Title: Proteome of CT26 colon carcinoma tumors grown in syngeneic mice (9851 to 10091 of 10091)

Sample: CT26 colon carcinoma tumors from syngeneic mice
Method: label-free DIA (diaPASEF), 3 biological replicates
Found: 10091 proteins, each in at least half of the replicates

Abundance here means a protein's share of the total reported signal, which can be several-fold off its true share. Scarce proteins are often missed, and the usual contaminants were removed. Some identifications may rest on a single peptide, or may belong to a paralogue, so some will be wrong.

rank,gene,abundance (ppm)
9851,Prr5,0.5
9852,Tyrp1,0.5
9853,Odf2,0.5
9854,Cgref1,0.5
9855,Bdp1,0.5
9856,Arsg,0.5
9857,Cc2d2a,0.5
9858,Tmem106c,0.5
9859,Trim7,0.5
9860,Dzip3,0.49
9861,Rmi1,0.49
9862,Aatk,0.49
9863,Adamts15,0.49
9864,Tspan7,0.49
9865,Kmt5b,0.49
9866,Gtf3c6,0.49
9867,Mob3b,0.49
9868,Cep120,0.49
9869,Nudt15,0.49
9870,Znf112,0.49
9871,Pskh1,0.49
9872,Stk35,0.49
9873,Dusp23,0.48
9874,Znf354b,0.48
9875,Smim11,0.48
9876,Cpeb2,0.48
9877,Slco1a5,0.48
9878,Sytl4,0.48
9879,Smim1,0.48
9880,E2f1,0.48
9881,St6gal1,0.48
9882,Crym,0.48
9883,Enpp3,0.48
9884,Dusp7,0.47
9885,Rab11fip3,0.47
9886,Zfp37,0.47
9887,Ptprt,0.47
9888,Slc9c1,0.47
9889,Stap2,0.47
9890,Prickle3,0.47
9891,Tmco4,0.47
9892,Zbtb41,0.47
9893,Znf710,0.46
9894,Tlnrd1,0.46
9895,Matk,0.46
9896,Wbp1l,0.46
9897,Prkcq,0.46
9898,Kmt2c,0.45
9899,Sprtn,0.45
9900,Pkhd1l1,0.45
9901,Glyctk,0.45
9902,Abhd14a,0.45
9903,Sfmbt2,0.45
9904,Shroom2,0.45
9905,Ror1,0.44
9906,Rnf169,0.44
9907,Traf3ip3,0.44
9908,Osbpl10,0.44
9909,Ramp2,0.44
9910,Tepsin,0.44
9911,Gulp1,0.43
9912,Cebpd,0.43
9913,Slc1a3,0.43
9914,Spring1,0.43
9915,Sbspon,0.43
9916,Mfap4,0.43
9917,E2f7,0.43
9918,Dcaf17,0.42
9919,Rilp,0.42
9920,Leng9,0.42
9921,Q9CRW3,0.42
9922,St3gal3,0.42
9923,Rgcc,0.42
9924,Faap24,0.42
9925,Ppl,0.41
9926,Slc35g1,0.41
9927,Dll4,0.41
9928,Acvr1b,0.41
9929,Nhsl2,0.41
9930,Lef1,0.41
9931,Rbis,0.41
9932,P01759,0.41
9933,Fmo2,0.41
9934,Clcn2,0.4
9935,Kif3c,0.4
9936,Il12rb1,0.4
9937,Hdgfl3,0.4
9938,Zfp58,0.4
9939,Lsr,0.4
9940,Tube1,0.4
9941,Slc16a6,0.4
9942,Zbtb48,0.4
9943,Habp4,0.4
9944,Cd209d,0.39
9945,Rsc1a1,0.39
9946,Cep152,0.39
9947,Mfhas1,0.39
9948,Heg1,0.38
9949,Mapk6,0.38
9950,Fst,0.38
9951,Nek3,0.38
9952,Srr,0.38
9953,Arhgef39,0.38
9954,Plxnc1,0.38
9955,Zswim6,0.38
9956,Trim44,0.38
9957,Pxmp2,0.37
9958,Slc9b2,0.37
9959,Lypd5,0.37
9960,Nphp3,0.37
9961,Ctnna3,0.37
9962,Dapk2,0.37
9963,Galnt16,0.37
9964,Ssx2ip,0.37
9965,Gpr35,0.36
9966,Dnajb5,0.36
9967,Fgfr4,0.36
9968,Gfra2,0.36
9969,Cer1,0.35
9970,Mtcp1,0.35
9971,Egfl7,0.35
9972,Slc41a2,0.35
9973,Pigr,0.34
9974,E2f5,0.34
9975,Slc39a4,0.33
9976,Rpgr,0.33
9977,Apba1,0.33
9978,Boc,0.33
9979,Lats2,0.32
9980,Kcnu1,0.32
9981,Cadm3,0.32
9982,Atp10d,0.32
9983,Has2,0.32
9984,Zfp60,0.31
9985,Ngfr,0.31
9986,Syt1,0.31
9987,Zc3h6,0.3
9988,Plppr2,0.3
9989,Ttbk2,0.3
9990,Obscn,0.3
9991,Gstm7,0.29
9992,Kank4,0.29
9993,Exoc3l4,0.29
9994,Spns2,0.28
9995,Serpina11,0.28
9996,Tet3,0.28
9997,Casp8ap2,0.28
9998,Batf2,0.28
9999,Lpin3,0.28
10000,Fuz,0.28
10001,Tmem134,0.28
10002,Hyal1,0.27
10003,Nova1,0.27
10004,Znf76,0.27
10005,Stc2,0.27
10006,Enox2,0.27
10007,Cmc4,0.26
10008,Sema6a,0.26
10009,Mctp2,0.26
10010,Rnf217,0.26
10011,A2m,0.25
10012,Zdhhc9,0.25
10013,P01643,0.24
10014,Nupr1,0.24
10015,Plcl1,0.23
10016,Zbtb17,0.23
10017,Bmper,0.23
10018,Mknk2,0.23
10019,Pdik1l,0.23
10020,Kctd2,0.23
10021,Naa60,0.23
10022,Cdc14a,0.22
10023,Prex2,0.22
10024,P0C913,0.22
10025,Unc13c,0.22
10026,Areg,0.21
10027,Slc50a1,0.21
10028,Kcnh2,0.2
10029,Pou4f2,0.2
10030,Tet2,0.2
10031,C1rb,0.2
10032,Nell2,0.2
10033,Lcorl,0.2
10034,Cysrt1,0.19
10035,Disp2,0.19
10036,Mcm9,0.19
10037,Wnt5a/Wnt5b,0.18
10038,Tbccd1,0.18
10039,Gm14137,0.18
10040,Zbtb3,0.17
10041,Nsun3,0.17
10042,Myo15a,0.16
10043,Ucp2,0.16
10044,Rbak,0.16
10045,Zfp1,0.15
10046,Lcor,0.15
10047,Kcnt1,0.15
10048,Zfp14,0.15
10049,Ankrd33b,0.15
10050,Slc24a4,0.15
10051,Bmp10,0.15
10052,Entrep3,0.14
10053,Septin3,0.14
10054,Usp26,0.14
10055,Ogfrl1,0.14
10056,Neurl2,0.14
10057,Sall3,0.12
10058,Zswim7,0.11
10059,Abca13,0.11
10060,Znf271,0.11
10061,Xk,0.1
10062,Rhobtb2/Rhobtb1,0.1
10063,Ctsf,0.1
10064,Cd3g,0.096
10065,ODAD3,0.095
10066,Nat8f2,0.094
10067,Gpc3,0.093
10068,Spred3,0.087
10069,Ccdc39,0.086
10070,Tmem132a,0.081
10071,Tdrd12,0.078
10072,Vmn2r26,0.073
10073,Slc1a2,0.072
10074,Spag1,0.072
10075,Trim38,0.072
10076,Hamp2,0.065
10077,Atp8b1,0.063
10078,Znf551,0.062
10079,Folr1,0.061
10080,Dnai3,0.058
10081,Foxa2,0.056
10082,Znf423,0.055
10083,Tekt2,0.053
10084,Utf1,0.053
10085,Vgll3,0.051
10086,Q8R3C1,0.044
10087,Nat1,0.039
10088,Tbpl2,0.034
10089,Tgfa,0.031
10090,Cckar,0.024
10091,Tektl1,0.017